# EIF1AX – Eukaryotic translation initiation factor 4C, Felis catus [A0A337S322]

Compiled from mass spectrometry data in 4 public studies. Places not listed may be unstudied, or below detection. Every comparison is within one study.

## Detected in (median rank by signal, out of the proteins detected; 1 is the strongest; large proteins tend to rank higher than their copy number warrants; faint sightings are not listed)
oocytes; #1100 of 3200 (1 study)
skeletal muscle; #1100 of 2100 (1 study)
blood serum; #1000 of 1600 (1 study)
renal cortex; #1600 of 2600 (1 study)